== Sorting nexin-5 (SNX5) in Bos taurus [Q3ZBM5] ==

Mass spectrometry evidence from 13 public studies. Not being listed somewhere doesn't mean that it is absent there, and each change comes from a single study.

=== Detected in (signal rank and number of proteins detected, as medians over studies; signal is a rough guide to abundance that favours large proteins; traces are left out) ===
- kidney | rank 310 of 5200 (1 study)
- arcuate nucleus | rank 700 of 4300 (1 study)
- testis | rank 920 of 4400 (1 study)
- rumen epithelium | rank 1000 of 3000 (1 study)
- anterior pituitary | rank 1300 of 3800 (1 study)
- blastocyst | rank 1100 of 2300 (1 study)
- submandibular gland | rank 1200 of 3100 (1 study)
- sperm | rank 1000 of 1700 (1 study)
- MDBK cells (Bos taurus with Caprine alphaherpesvirus 1) | rank 1800 of 3100 (1 study)
- MDBK cells | rank 1800 of 3100 (1 study)
- granulosa cells | rank 2100 of 4100 (1 study)
- myoblasts | rank 3200 of 4800 (1 study)

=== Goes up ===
- corpus luteum of German Fleckvieh dairy cows | estrous cycle day 8-12 vs day 5-7 | 1.7-fold (n=8)
- small extracellular vesicles isolated by ultracentrifugation from foetal bovine serum | heat inactivation after EV depletion vs no heat inactivation | 2.8-fold (n=3)
- small extracellular vesicles isolated by ultracentrifugation from foetal bovine serum | heat inactivation after EV depletion vs heat inactivation before EV depletion | 2.2-fold (n=3)